== Mus musculus Itih1 (Inter-alpha-trypsin inhibitor heavy chain H1) ==

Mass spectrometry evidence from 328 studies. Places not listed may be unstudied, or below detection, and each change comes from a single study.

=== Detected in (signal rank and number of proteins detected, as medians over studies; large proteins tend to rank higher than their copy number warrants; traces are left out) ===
* synovial fluid; rank 32 of 2000 (1 study)
* cecal submucosal edema; rank 55 of 2100 (1 study)
* ascites; rank 65 of 1500 (2 studies, 61 to 69)
* blood serum; rank 54 of 350 (7 studies, 36 to 79)
* tendon; rank 140 of 2300 (3 studies, 63 to 1600)
* blood plasma; rank 67 of 450 (20 studies, middle half 60 to 88)
* thoracic aorta; rank 320 of 7900 (1 study)
* blood plasma (Mus musculus with Candida albicans); rank 100 of 450 (1 study)
* peritoneal fluid; rank 65 of 160 (1 study)
* peripheral nerve; rank 340 of 2900 (1 study)
* aortic arch; rank 280 of 1700 (3 studies, 200 to 430)
* efferent mesenteric lymph; rank 140 of 350 (1 study)
* feces (microbial community with Mus musculus); rank 210 of 750 (1 study)
* bronchoalveolar lavage fluid; rank 270 of 1100 (3 studies, 83 to 280)
* diaphragm; rank 660 of 6100 (1 study)
* cecal contents (microbial community with Mus musculus); rank 380 of 1800 (1 study)
* afferent mesenteric lymph; rank 160 of 330 (1 study)
* calvaria; rank 620 of 4600 (1 study)
* urine; rank 340 of 1300 (2 studies, 38 to 650)
* cerebrospinal fluid; rank 320 of 1100 (7 studies, 160 to 590)
* sciatic nerve; rank 760 of 5500 (6 studies, 210 to 1300)
* hippocampal slice culture; rank 470 of 1800 (1 study)
* skin; rank 600 of 2700 (3 studies, 220 to 2900)
* blood myeloid cells; rank 1000 of 6000 (1 study)
* gonadal adipose tissue; rank 1100 of 6400 (1 study)
* subcutaneous white adipose tissue; rank 1100 of 6100 (3 studies, 870 to 1200)
* muscle; rank 870 of 3500 (2 studies, 730 to 1000)
* amniotic fluid; rank 350 of 530 (1 study)
* rectus femoris muscle; rank 780 of 2700 (1 study)
* aortic root; rank 750 of 2400 (1 study)
* heart left ventricle; rank 1000 of 4200 (5 studies, 750 to 1700)
* cornea (Mus musculus with Homo sapiens); rank 460 of 830 (1 study)
* aorta; rank 890 of 2800 (6 studies, 330 to 1900)
* epididymal white adipose tissue; rank 1200 of 4800 (5 studies, 380 to 1900)
* left ventricle; rank 1200 of 4700 (6 studies, 780 to 2800)
* cardiomyocytes; rank 1300 of 5500 (1 study)
* heart; rank 1100 of 3600 (33 studies, middle half 890 to 1500)
* neuroblastoma tumor; rank 1600 of 8200 (2 studies, 1400 to 1900)
* cornea; rank 570 of 1000 (2 studies, 470 to 680)
* heart infarct border zone; rank 980 of 2900 (1 study)
* left atrium; rank 1300 of 5300 (2 studies, 700 to 1900)
* back skin dermis; rank 800 of 1900 (1 study)
* mammary xenograft tumor (Homo sapiens with Mus musculus); rank 1700 of 8100 (1 study)
* adipose tissue; rank 1500 of 6500 (1 study)
* right atrium; rank 1400 of 5500 (2 studies, 760 to 2100)
* glomerulus; rank 1500 of 6100 (3 studies, 910 to 2000)
* lung; rank 1500 of 5400 (16 studies, middle half 580 to 1700)
* large intestine; rank 1700 of 7300 (1 study)
* visceral adipose tissue; rank 1600 of 6300 (2 studies, 1400 to 1800)
* spleen; rank 1800 of 7000 (10 studies, middle half 1400 to 2500)
* subcutaneous adipose tissue; rank 1700 of 6200 (2 studies, 1400 to 2000)
* pancreatic ductal adenocarcinoma xenograft (Homo sapiens with Mus musculus); rank 1200 of 2800 (1 study)
* paw skin; rank 1800 of 6900 (2 studies)
* ear dermis; rank 980 of 2000 (1 study)
* lung tumor; rank 1600 of 5000 (2 studies, 1100 to 2000)
* liver; rank 1600 of 4900 (77 studies, middle half 1200 to 1800)
* muscle satellite cells; rank 1200 of 2700 (1 study)
* saliva; rank 1200 of 2700 (1 study)
* forepaw; rank 1400 of 3500 (1 study)
* soleus muscle; rank 1600 of 4500 (6 studies, 940 to 2700)
* skeletal muscle; rank 1400 of 3600 (13 studies, middle half 1000 to 1800)
* submandibular gland; rank 1500 of 3900 (1 study)
* superior mesenteric artery; rank 1200 of 2400 (1 study)
* forearm bone; rank 1900 of 6400 (1 study)
* brown adipose tissue; rank 1700 of 4600 (9 studies, middle half 1500 to 1900)
* dorsal root ganglion; rank 2200 of 7900 (3 studies, 1600 to 2600)
* ovary; rank 2100 of 6900 (2 studies, 1900 to 2400)
* tibialis anterior muscle; rank 1300 of 2300 (2 studies, 1200 to 1300)
* right ventricle; rank 1800 of 4800 (4 studies, 1000 to 3000)
* kidney; rank 2000 of 5700 (21 studies, middle half 1500 to 2400)
* femur; rank 1600 of 3700 (2 studies, 310 to 3000)
* kidney (Mus musculus with Mouse kidney parvovirus); rank 1200 of 2100 (1 study)
* small intestine; rank 2100 of 6000 (2 studies, 2000 to 2300)
* stomach; rank 2400 of 7700 (3 studies, 1300 to 3800)
* bone marrow; rank 2500 of 7600 (2 studies, 1400 to 3500)
* ileum; rank 1800 of 3800 (2 studies, 1100 to 2600)
* kidney abscess (Mus musculus with Staphylococcus aureus); rank 1400 of 2100 (1 study)
* colon; rank 2000 of 4400 (8 studies, middle half 890 to 2400)
* pelvis; rank 2400 of 6100 (1 study)
* intestine; rank 2400 of 6000 (4 studies, 1600 to 4800)
* sublingual gland; rank 1900 of 3900 (1 study)
* back skin; rank 1900 of 3600 (1 study)
* colon (Mus musculus with Citrobacter rodentium); rank 2200 of 4700 (1 study)
* quadriceps muscle; rank 2100 of 4200 (2 studies, 1500 to 2600)
* gastrocnemius muscle; rank 1900 of 3400 (5 studies, 1100 to 2700)
* proximal colon; rank 2700 of 5900 (1 study)
* pancreas; rank 2900 of 7000 (3 studies, 1700 to 3100)
* hypothalamus; rank 3100 of 6700 (2 studies, 2800 to 3400)
* cecum; rank 2500 of 4200 (1 study)
* distal colon; rank 3000 of 6000 (1 study)
* gastric epithelial cells; rank 2600 of 4400 (1 study)
* jejunum; rank 3500 of 7600 (2 studies, 1900 to 5100)
* full-grown oocytes; rank 2800 of 4200 (1 study)
* microglia; rank 3700 of 7400 (1 study)
* testis; rank 3800 of 7200 (5 studies, 860 to 4900)
* hippocampal graft (Homo sapiens with Mus musculus); rank 3900 of 7600 (1 study)
* brain; rank 3800 of 7100 (10 studies, middle half 2600 to 4300)
* hepatocytes; rank 4000 of 7100 (2 studies, 3800 to 4100)
* hippocampus; rank 4100 of 7100 (4 studies, 2400 to 5700)
* colon epithelial cells; rank 4500 of 7700 (1 study)
* cortex; rank 4300 of 6700 (1 study)
* thalamus; rank 4900 of 8800 (1 study)
* gonadal white adipocytes; rank 4800 of 7600 (1 study)
* spinal cord macrophages; rank 5600 of 8400 (1 study)
* glomeruli; rank 6300 of 9700 (1 study)

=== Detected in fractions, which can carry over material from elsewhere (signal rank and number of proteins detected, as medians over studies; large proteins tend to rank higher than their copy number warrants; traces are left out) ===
* blood plasma, extracellular vesicles; rank 48 of 1500 (3 studies, 37 to 81)
* blood serum, depleted of abundant proteins; rank 50 of 740 (5 studies, 31 to 76)
* tail tendon, soluble fraction; rank 100 of 2600 (1 study)
* blood plasma, depleted of abundant proteins; rank 30 of 180 (1 study)
* blood plasma, extracellular vesicles (Mus musculus with Homo sapiens with Plasmodium vivax); rank 40 of 250 (1 study)
* blood serum, glycoprotein enrichment; rank 90 of 600 (1 study)
* brain microvessels, microvascular fragments; rank 350 of 9100 (1 study)
* blood serum, HDL; rank 100 of 610 (1 study)
* tail tendon, high salt/SDS extract; rank 160 of 1100 (1 study)
* heart left ventricle, soluble fraction; rank 570 of 3800 (1 study)
* heart, decellularized extracellular matrix; rank 540 of 2600 (1 study)
* skeletal muscle, insoluble fraction; rank 450 of 1800 (1 study)
* liver, post-nuclear supernatant; rank 690 of 3800 (1 study)
* Engelbreth-Holm-Swarm sarcoma, extracellular matrix; rank 490 of 1600 (1 study)
* bone marrow neutrophils, neutrophil extracellular traps (Mus musculus with SFTS virus); rank 960 of 4200 (1 study)
* heart, membranes; rank 1200 of 4900 (1 study)
* kidney, nuclear extract; rank 1800 of 7200 (1 study)
* liver, cytoplasm; rank 1900 of 6600 (1 study)

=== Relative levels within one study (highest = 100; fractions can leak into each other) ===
* liver 100, kidney 80, brain 32
* liver 100, kidney 71, brain 25
* subcutaneous white adipose tissue 100, heart 77, gonadal adipose tissue 66, skeletal muscle 63, down to brain 14
* sciatic nerve 100, dorsal root ganglion 58, paw skin 50, dorsal spinal cord 5

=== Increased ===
* amniotic fluid of mouse fetuses | day 15 vs day 13 | 2-fold (n=3)
* amniotic fluid of mouse fetuses | day 17 vs day 11 | 5.5-fold (n=3)
* aorta arch of adult male Ldlr-/- mice | high-fat diet vs normal chow diet | 3.4-fold (n=5)
* aorta of Ldlr-deficient mice | high-fat diet vs regular chow diet, 3 months | 1.8-fold (n=4)
* aorta of Ldlr-deficient mice | high-fat diet vs regular chow diet, 6 months | 2.9-fold (n=4)
* tibial bone marrow of adult male C57BL/6JCrl mice | adenine-induced chronic kidney disease vs control diet, both vehicle-treated | 1.6-fold (n=5)
* decellularized extracellular matrix of colon from mice | DSS colitis day 10 vs healthy | 2.1-fold (n=5)
* decellularized extracellular matrix of colon from mice | DSS colitis day 80 vs healthy | 2.9-fold (n=5)
* EpCAM+ colonic epithelial cells sorted from distal colon of C57BL/6 mice | wild-type C. rodentium-attached cells (6 dpi) vs uninfected | 1.6-fold (n=3)
* EpCAM+ colonic epithelial cells sorted from distal colon of C57BL/6 mice | C. rodentium-attached vs non-attached cells, wild-type infection at 6 dpi | 3-fold (n=3)
* EpCAM+ colonic epithelial cells sorted from distal colon of C57BL/6 mice | C. rodentium-attached vs non-attached cells, CRM12 infection at 6 dpi | 2.2-fold (n=3)
* corpus callosum of mice | lysolecithin lesion at 7 dpi vs no injection | quantified only in 7 dpi (n=4)
* corpus callosum of mice | lysolecithin lesion at 14 dpi vs no injection | quantified only in 14 dpi (n=5)
* distal colon of mice | treated vs untreated | 3.7-fold (n=8)
* decellularized extracellular matrix of heart tissue from mice | aged (24 months) vs young (2 months) | 1.8-fold (n=3)
* kidney of adult mice | unilateral ureteral obstruction vs sham operation | 9.2-fold (n=5)
* left ventricle of male C57BL/6J mice | old (20 months) vs young (3 months) | 1.6-fold (n=5)
* mitochondria isolated from liver of adult C3H/HeJ mice | DEN-induced tumor vs saline-treated liver | 2.6-fold (n=8)
* mitochondria isolated from liver of adult C3H/HeJ mice | DEN-induced tumor vs nontumor tissue of DEN-treated mice | 1.8-fold (n=9)
* liver of BALB/c nude mice | SEKI melanoma xenograft cachexia vs tumour-free controls, females | 1.5-fold (n=2)
* liver of mice | advanced NASH (fibrotic) vs normal | 1.8-fold (n=8)
* liver of mice | old (19-21 months) vs young adult (3-4 months) | 1.7-fold (n=5)
* cytoplasmic fraction of livers from 3-month-old C57BL/6 mice | hepatocyte-specific Atg7 knockout vs control | 1.6-fold
* cytoplasmic fraction of livers from 3-month-old C57BL/6 mice | hepatocyte Atg7 knockout with p62 S351A vs control | 1.7-fold
* liver of mice | long-acting glucagon analogue vs vehicle, chow diet | 1.5-fold (n=4)
* lungs of 22-week-old C57BL/6J mice | H5N1 NS1 mutant (7 d) vs mock | 8.1-fold (n=3)
* lung tissue of mice | bleomycin vs saline, in Vcan heterozygous mice | quantified only in Vcan+/- bleomycin (n=3)
* lung of adult C57BL/6J mice | bleomycin (21 days) vs PBS, in wild type | 1.5-fold (n=3)
* pancreas of mice | cerulein-induced acute pancreatitis vs sham | 5.3-fold (n=6)
* proximal colon of mice | treated vs untreated | 3.2-fold (n=8)
* right ventricle of mice | Pkp2 conditional knockout vs control | 1.9-fold (n=5)
* right ventricle of male C57BL/6J mice | old (20 months) vs young (3 months) | 1.8-fold (n=5)
* right ventricle of adult mice | high-fat diet, L-NAME and chronic hypoxia vs standard chow diet | 1.9-fold (n=4)
* right ventricle of adult mice | chronic hypoxia vs standard chow diet (normoxia) | 1.6-fold (n=4)
* skin of mice | skin incision vs sham | 4.3-fold (n=3)
* superior mesenteric artery of 14-week-old mice | smooth muscle-specific LRP1 knockout vs wild type | 13-fold (n=4)
* tears of adult female mice | corneal abrasion (18 h) vs basal, in Pax6+/- mutant mice | quantified only in Female mutant abraded (n=5)
* testis of 11-month-old male mice | human aromatase overexpression (AROM+) vs wild type | 4.8-fold (n=3)
* 24 h urine collections from adult LRP2(fl/fl);apoE-Cre mice | proximal tubule megalin deletion vs Cre-negative control, before cardiac arrest and CPR | 31-fold (n=2)

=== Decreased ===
* blood plasma of haptoglobin-knockout mice | 5 days after Trypanosoma brucei brucei infection vs before infection, in haptoglobin-knockout mice | 1.6-fold (n=4)
* serum of adult male DBA/2 mice | malaria-associated ARDS at 7 days post-infection vs uninfected control | 1.6-fold (n=4)
* DTT/ACN-treated serum of adult male DBA/2 mice | malaria-associated ARDS at 7 days post-infection vs uninfected control | 4.3-fold (n=4)
* DTT/ACN-treated serum of adult male DBA/2 mice | malaria-associated ARDS at 9 days post-infection vs uninfected control | 4.7-fold (n=4)
* brown adipose tissue of mice | 12 weeks high-fat diet vs chow diet, in wild type | 1.5-fold (n=4)
* liver of C57BL/6N-background mice | Apc/Smad4 intestinal cancer cachexia vs wild-type littermates, females | 1.4-fold (n=2)
* livers of adult female mice after 24 h fasting | hepatocyte Tsc1 knockout with RagA GTP vs wild type | 1.5-fold (n=4)
* liver of mice | liver-specific Lonp1 knockout vs wild type | 3.2-fold (n=3)
* liver of mice | partial hepatectomy vs control | 2.1-fold (n=7)
* lung of adult C57BL/6J mice | Adh5 knockout vs wild type, both bleomycin-treated | 1.4-fold (n=3)
* oocyte-like cells (mini-oocytes) induced in culture from mouse embryonic stem cells vs fully grown oocytes collected from ovaries of mice | 4F mini-oocytes (day 21) vs in vivo fully grown oocytes | quantified only in In vivo oocytes (n=3)
* oocyte-like cells (mini-oocytes) induced in culture from mouse embryonic stem cells vs fully grown oocytes collected from ovaries of mice | 8F mini-oocytes (day 21) vs in vivo fully grown oocytes | quantified only in In vivo oocytes (n=3)
* back skin of adult mice | zileuton vs vehicle gel, both with imiquimod | 1.7-fold (n=6)
* back skin of adult mice | cligosiban vs vehicle gel, both with imiquimod | 1.5-fold (n=6)
* back skin of adult mice | anti-IL-17RA antibody vs vehicle gel, both with imiquimod | 1.5-fold (n=6)
* subcutaneous white adipose tissue of male C57BL/6J mice | cold (5 °C) vs thermoneutral (30 °C), 3 weeks | 1.9-fold (n=5)
* tail tendon of 18-week-old female C57BL/6J mice, high-salt and SDS extract fraction | oim/oim vs wild type, C57BL/6J background | 4-fold (n=3)

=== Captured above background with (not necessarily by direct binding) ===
* streptavidin pull-downs of blood plasma from mice with hepatocyte-targeted AAV-TBG TurboID | ER-targeted TurboID vs control AAV | 21-fold (n=3)
* streptavidin pull-downs of blood plasma from mice with hepatocyte-targeted AAV-TBG TurboID | membrane-tethered TurboID vs control AAV | 20-fold (n=3)

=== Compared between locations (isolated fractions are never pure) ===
* Mus musculus | dorsal spinal cord vs dorsal root ganglia | 11-fold lower (n=6)
* Mus musculus | kidney vs brain | 2.5-fold higher (n=2)
* Mus musculus | kidney vs brain | 2.8-fold higher (n=2)
* Mus musculus nuclear extract | kidney vs liver, ZT4 | 1.9-fold higher (n=3)
* Mus musculus | liver vs brain | 3.2-fold higher (n=2)
* Mus musculus | liver vs brain | 3.9-fold higher (n=2)
* Mus musculus membranes | lung vs liver | 42-fold higher (n=3)
* soleus muscle of mice, dissected into parts | tendon vs central muscle | 8.4-fold higher (n=4)
* soleus muscle of mice, dissected into parts | tendon vs muscle-tendon junction | 4.2-fold higher (n=4)

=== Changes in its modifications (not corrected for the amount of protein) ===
* S648 O-GalNAc glycosylation (Q61702): submandibular gland of six-month-old female mice | Galnt3 knockout vs wild type | 1.3-fold lower (n=2)
* T650 O-GalNAc glycosylation (Q61702): submandibular gland of six-month-old male mice | Galnt3 knockout vs wild type | 1.7-fold lower (n=2)